# Kinesin-like protein KIF3B (KIF3B) in Homo sapiens (entries 1 to 206 of 412)

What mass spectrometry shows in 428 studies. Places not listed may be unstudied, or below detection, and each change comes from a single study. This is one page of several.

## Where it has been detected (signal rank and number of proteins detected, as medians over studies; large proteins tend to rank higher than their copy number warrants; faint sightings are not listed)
- metastatic pancreatic ductal adenocarcinoma tumor — no. 310 of 7000 (1 study)
- SEM cells — no. 400 of 8100 (1 study)
- Purkinje cells — no. 480 of 3400 (1 study)
- prefrontal cortex — no. 960 of 8500 (1 study)
- A549-ACE2 cells (Homo sapiens with Severe acute respiratory syndrome-related coronavirus) — no. 790 of 5700 (1 study)
- SD-1 cells — no. 830 of 5700 (1 study)
- JeKo-1 cells — no. 870 of 5500 (1 study)
- cortical organoids — no. 920 of 4900 (3 studies, 830 to 2300)
- hippocampal graft (Homo sapiens with Mus musculus) — no. 1200 of 7600 (1 study)
- OPM-2 cells — no. 1300 of 8100 (1 study)
- LP-1 cells — no. 1400 of 8100 (1 study)
- temporal cortex — no. 1100 of 5300 (1 study)
- iPSC-derived cortical neurons — no. 1100 of 4600 (1 study)
- SW1990 cells — no. 1400 of 7000 (1 study)
- LM2 cells — no. 1400 of 7400 (1 study)
- HaCaT cells (Homo sapiens with Human alphaherpesvirus 1) — no. 1300 of 5800 (1 study)
- KCNR cells — no. 1700 of 8700 (1 study)
- GSC456 glioblastoma stem cells — no. 1600 of 7000 (1 study)
- iPSC-derived cardiac cells — no. 1600 of 6800 (1 study)
- MAST109 cells — no. 1800 of 8700 (1 study)
- pluripotent stem cell-derived neurons — no. 1200 of 4100 (1 study)
- pancreatic neuroendocrine neoplasm — no. 1600 of 7000 (1 study)
- mammary xenograft tumor (Homo sapiens with Mus musculus) — no. 1800 of 8100 (1 study)
- luminal progenitor cells — no. 1500 of 5800 (1 study)
- Mast97 cells — no. 1900 of 8700 (1 study)
- UT-7 cells — no. 1600 of 5900 (1 study)
- RC-K8 cells — no. 1900 of 7800 (1 study)
- KM12SM cells — no. 1800 of 6700 (1 study)
- mesenchymal stem cells — no. 1900 of 6900 (2 studies, 1600 to 2100)
- SNU-C5 cells (Homo sapiens with Escherichia coli) — no. 2200 of 9100 (1 study)
- KM12L4a cells — no. 1700 of 5600 (1 study)
- coronary artery smooth muscle cells — no. 1500 of 4000 (1 study)
- KM12C cells — no. 1900 of 6800 (1 study)
- HFFF2 cells (Homo sapiens with Human betaherpesvirus 5) — no. 2000 of 6800 (1 study)
- RKO cells — no. 2000 of 7000 (5 studies, 1900 to 3000)
- A549-ACE2 cells (Homo sapiens with Severe acute respiratory syndrome coronavirus 2) — no. 1900 of 6000 (2 studies, 810 to 3000)
- induced neurons — no. 2100 of 7600 (3 studies, 610 to 2900)
- iPSC-derived neural cells — no. 2300 of 8300 (1 study)
- HEL92.1.7 cells — no. 1900 of 5800 (1 study)
- HFFF2 cells — no. 2000 of 6700 (1 study)
- kidney tubulointerstitium — no. 2100 of 6800 (1 study)
- SNU-C5 cells — no. 2200 of 8000 (1 study)
- A549-ACE2 cells — no. 2000 of 6000 (2 studies, 710 to 3200)
- LX-2 cells — no. 2200 of 7300 (2 studies, 1500 to 2800)
- premotor cortex — no. 1500 of 3700 (1 study)
- iPSC-derived neuronal cells — no. 2200 of 7600 (1 study)
- SH-SY5Y cells — no. 2300 of 8400 (9 studies, middle half 1700 to 4500)
- NCI-H1568 cells — no. 2200 of 7200 (1 study)
- Ishikawa cells — no. 2100 of 6800 (1 study)
- HFFF-TERT fibroblasts (Homo sapiens with Human betaherpesvirus 5) — no. 2300 of 7800 (1 study)
- valve interstitial cells — no. 2300 of 7600 (1 study)
- midbrain organoids — no. 1700 of 4400 (2 studies, 1100 to 2400)
- exocrine pancreas — no. 2200 of 6700 (1 study)
- entorhinal cortex — no. 1800 of 4800 (1 study)
- SCC61 cells — no. 1500 of 3300 (1 study)
- MRC-5 cells (Homo sapiens with Simian adenovirus Y25 with Severe acute respiratory syndrome coronavirus 2) — no. 2000 of 5900 (1 study)
- HLE-B3 cells — no. 1800 of 4600 (1 study)
- MRC-5 cells — no. 2100 of 5900 (1 study)
- stem cell-derived cerebral organoids — no. 2000 of 5600 (1 study)
- urothelial tumoroids — no. 1700 of 3800 (1 study)
- NCI-H929 cells — no. 2600 of 8500 (1 study)
- colorectal cancer organoids — no. 2300 of 6200 (3 studies, 490 to 3600)
- mesangial cells — no. 2400 of 6800 (1 study)
- iPSC-derived neurons — no. 2400 of 6900 (5 studies, 610 to 5000)
- EBC-1 cells — no. 2500 of 7100 (1 study)
- perirhinal cortex — no. 2100 of 4900 (1 study)
- COR-L24 cells — no. 2700 of 8500 (1 study)
- 1BR3-hTERT cells — no. 2500 of 7400 (1 study)
- white matter — no. 2500 of 6900 (1 study)
- BT-549 cells — no. 2500 of 7000 (3 studies, 2000 to 2600)
- CA1 region of hippocampus — no. 2200 of 5300 (1 study)
- testis — no. 2300 of 5700 (1 study)
- pancreatic islets — no. 2300 of 5800 (2 studies, 1500 to 3200)
- Calu-3 cells (Homo sapiens with Severe acute respiratory syndrome coronavirus 2) — no. 2600 of 7400 (3 studies, 1600 to 4400)
- MCF7 and T47D cells — no. 2600 of 7400 (1 study)
- urothelial cells — no. 2700 of 7500 (1 study)
- HFFF-TERT fibroblasts (Homo sapiens with human cytomegalovirus) — no. 2400 of 5800 (1 study)
- SK-N-SH cells (Homo sapiens with Severe acute respiratory syndrome coronavirus 2) — no. 2100 of 4600 (1 study)
- K029A cells — no. 2500 of 6600 (1 study)
- LS1034 cells — no. 2800 of 7900 (1 study)
- SKOV3-IP1 cells — no. 2500 of 6300 (1 study)
- TT cells — no. 2900 of 8100 (1 study)
- hippocampus — no. 2100 of 4200 (3 studies, 1100 to 2200)
- MD55A3 cells — no. 2800 of 7700 (1 study)
- AsPC-1 cells — no. 2600 of 6700 (1 study)
- urothelial cells (Homo sapiens with BK polyomavirus) — no. 2800 of 7500 (1 study)
- HT-29 cells — no. 2900 of 8300 (4 studies, 1400 to 4800)
- Hs 578T cells — no. 2400 of 5500 (1 study)
- MDA-MB-231 cells — no. 2500 of 6200 (13 studies, middle half 2100 to 3700)
- SW620 cells — no. 2800 of 7300 (2 studies, 2400 to 3200)
- HCT116 cells — no. 2700 of 6700 (11 studies, middle half 2400 to 3900)
- cultured breast cell line — no. 2700 of 6900 (1 study)
- Ramos cells — no. 2400 of 5500 (4 studies, 2100 to 3000)
- hTERT RPE-1 cells — no. 2900 of 7800 (2 studies, 2400 to 3400)
- LNCaP AI cells — no. 2700 of 6700 (1 study)
- SW480 cells — no. 2900 of 7900 (5 studies, 990 to 4400)
- Caco-2 cells — no. 2700 of 6800 (3 studies, 2500 to 3300)
- cerebral cortex — no. 2400 of 5500 (3 studies, 1500 to 2800)
- MEL202 R625G-DEG cells — no. 3000 of 7900 (1 study)
- cancer cell lines — no. 2800 of 6900 (2 studies, 2600 to 2900)
- kidney tubules — no. 2400 of 5000 (1 study)
- MNT-1 cells — no. 2500 of 5800 (2 studies, 2000 to 3100)
- bronchoalveolar lavage fluid — no. 2300 of 4600 (1 study)
- keratinocytes — no. 2200 of 4400 (2 studies, 2200 to 2300)
- cultured adipocytes — no. 2600 of 6000 (1 study)
- BT-20 cells — no. 3100 of 8100 (1 study)
- iPSC-derived astrocytes (Homo sapiens with JC polyomavirus) — no. 3000 of 7600 (1 study)
- A549 cells (Homo sapiens with Influenza A virus) — no. 3200 of 8800 (2 studies, 2800 to 3600)
- cervical squamous cell carcinoma cells — no. 2700 of 6300 (1 study)
- kidney tubular epithelial cells — no. 3300 of 9200 (1 study)
- Caco-2 cells (Homo sapiens with Severe acute respiratory syndrome coronavirus 2) — no. 2500 of 5100 (4 studies, 1900 to 3000)
- GP2d cells — no. 2800 of 6700 (1 study)
- GAMG cells — no. 2900 of 7000 (2 studies, 2800 to 3100)
- retinal pigment epithelium — no. 3000 of 7100 (1 study)
- small airway — no. 1800 of 2600 (1 study)
- bladder cancer cell lines — no. 2500 of 4900 (1 study)
- HFFF-TERT fibroblasts — no. 2900 of 6900 (2 studies, 2100 to 3700)
- soleus muscle — no. 2700 of 5800 (1 study)
- iPSC-derived dopaminergic neurons — no. 3300 of 8800 (1 study)
- TIG-3 cells — no. 2900 of 6700 (1 study)
- OECM-1 cells — no. 2900 of 6700 (1 study)
- PANC-1 cells — no. 3000 of 7200 (4 studies, 1600 to 3600)
- fibroblasts (Homo sapiens with human cytomegalovirus) — no. 2900 of 6600 (1 study)
- H1299 cells — no. 3100 of 7500 (2 studies, 2500 to 3700)
- 22Rv1 cells — no. 3100 of 7300 (1 study)
- pancreatic cancer cells — no. 3000 of 7000 (2 studies, 2400 to 3700)
- brain endothelial cells — no. 3300 of 8500 (1 study)
- cancer-associated fibroblasts — no. 2900 of 6400 (1 study)
- foreskin fibroblasts — no. 3100 of 7200 (1 study)
- HPAC cells — no. 2800 of 6100 (1 study)
- VL-17A cells — no. 2800 of 6100 (1 study)
- glioma stem cells — no. 3300 of 8500 (2 studies, 2300 to 4300)
- nasal epithelium ALI culture — no. 2400 of 4300 (1 study)
- urothelial tumor cells — no. 2200 of 3700 (1 study)
- HFFF-TERT fibroblasts (Homo sapiens with Vaccinia virus) — no. 3000 of 6900 (2 studies, 2100 to 3900)
- AC16 cells (Homo sapiens with Severe acute respiratory syndrome coronavirus 2) — no. 2400 of 4400 (1 study)
- HEK293T cells — no. 3100 of 7000 (13 studies, middle half 2600 to 4800)
- liver endothelial cells — no. 3400 of 8400 (1 study)
- nasal epithelium ALI culture (Homo sapiens with Severe acute respiratory syndrome coronavirus 2) — no. 2400 of 4300 (1 study)
- dorsolateral prefrontal cortex — no. 2000 of 2800 (1 study)
- SNU-423 cells — no. 3000 of 6600 (1 study)
- blood outgrowth endothelial cells — no. 3400 of 8300 (1 study)
- renal proximal tubular epithelial cells — no. 3200 of 7500 (1 study)
- mammary epithelial and breast cancer cell lines — no. 2400 of 4300 (1 study)
- aortic endothelial cells — no. 3400 of 8600 (1 study)
- U2OS cells — no. 3000 of 6700 (11 studies, middle half 2600 to 3600)
- HaCaT cells — no. 3100 of 7100 (4 studies, 1300 to 4800)
- middle temporal gyrus — no. 2100 of 3200 (1 study)
- T47D cells — no. 2800 of 5600 (3 studies, 2100 to 3200)
- synovial membrane — no. 3100 of 7000 (1 study)
- lung endothelial cells — no. 3500 of 8500 (1 study)
- VCaP cells — no. 3000 of 6300 (2 studies, 2300 to 3700)
- JSQ-3 cells — no. 2200 of 3300 (1 study)
- renal proximal tubular epithelial cells (Homo sapiens with BK polyomavirus) — no. 3300 of 7500 (1 study)
- cardiac endothelial cells — no. 3500 of 8400 (1 study)
- A549-hACE2 cells (Homo sapiens with Severe acute respiratory syndrome coronavirus 2) — no. 3200 of 6700 (1 study)
- dentate gyrus — no. 2700 of 4900 (1 study)
- HUVEC-CS cells — no. 3000 of 5900 (1 study)
- iPSC-derived myoblasts — no. 2900 of 5700 (1 study)
- Capan-2 cells — no. 2700 of 4900 (1 study)
- A549-hACE2 cells — no. 3200 of 6700 (1 study)
- MIA PaCa-2 cells — no. 3100 of 6100 (7 studies, 2400 to 5800)
- kidney endothelial cells — no. 3600 of 8500 (1 study)
- differentiated neural progenitor cells — no. 3000 of 5900 (1 study)
- KBM-7 cells — no. 3400 of 7500 (1 study)
- 293T cells (Homo sapiens with Severe acute respiratory syndrome coronavirus 2) — no. 3400 of 7600 (1 study)
- SW480 and SW620 cells — no. 2400 of 3700 (1 study)
- HCCLM3 cells — no. 3000 of 5800 (1 study)
- 1321N1 cells — no. 4200 of 11000 (1 study)
- SK-OV-3 cells — no. 2600 of 4400 (2 studies, 2400 to 2900)
- SK-N-BE(2) cells — no. 3200 of 6600 (2 studies, 3100 to 3400)
- liver spheroids — no. 3100 of 5900 (1 study)
- fibroblasts — no. 3400 of 7300 (1 study)
- 293T cells — no. 3500 of 7600 (1 study)
- fibroblasts (Homo sapiens with Murine respirovirus) — no. 3400 of 7300 (1 study)
- QH cells — no. 2400 of 3500 (1 study)
- frontal cortex — no. 2900 of 5100 (2 studies, 2000 to 3800)
- cardiac organoids — no. 3300 of 6600 (1 study)
- pancreatic stroma — no. 3000 of 5300 (1 study)
- neurons — no. 3100 of 5800 (1 study)
- substantia nigra — no. 2900 of 5000 (2 studies, 2800 to 3000)
- A-498 cells — no. 3500 of 7400 (1 study)
- OCI-Ly1 cells — no. 3700 of 7900 (1 study)
- ovarian tumor — no. 3700 of 8100 (2 studies, 1500 to 5900)
- THP-1 macrophages — no. 3300 of 6300 (2 studies, 3000 to 3600)
- embryoid bodies — no. 3500 of 7200 (1 study)
- KM12 cells — no. 3100 of 5500 (2 studies, 2700 to 3500)
- tumor — no. 3300 of 6200 (1 study)
- brain — no. 3100 of 5700 (2 studies, 2500 to 3800)
- T24 cells — no. 3700 of 7700 (2 studies, 2800 to 4500)
- brain organoids (Homo sapiens with Oropouche virus) — no. 3000 of 5200 (1 study)
- HPAF-II cells — no. 2900 of 4900 (1 study)
- SK-N-BE(2) cells (Homo sapiens with Human alphaherpesvirus 3) — no. 3100 of 5600 (1 study)
- ARPE-19 cells — no. 3800 of 8300 (1 study)
- OVCAR-8 cells — no. 3400 of 6600 (1 study)
- Huh7 cells (Homo sapiens with Severe acute respiratory syndrome coronavirus 2) — no. 3200 of 5900 (2 studies, 2500 to 3900)
- cerebral organoids — no. 3500 of 6800 (5 studies, 1400 to 4500)
- breast tumor — no. 3500 of 6700 (1 study)
- HT-1080 cells — no. 4000 of 8900 (1 study)
- U-87 MG cells — no. 3800 of 7900 (2 studies, 3000 to 4500)
- CHME3 cells — no. 2600 of 3800 (1 study)
- LNCaP cells — no. 3400 of 6300 (1 study)
- Ewing sarcoma cells — no. 3600 of 7300 (1 study)
- MFM223 and MDA-MB-231 cells — no. 3600 of 6900 (1 study)
- stem cell-derived islets — no. 2900 of 4700 (1 study)
- iPSC-derived retinal pigment epithelium — no. 3800 of 7600 (1 study)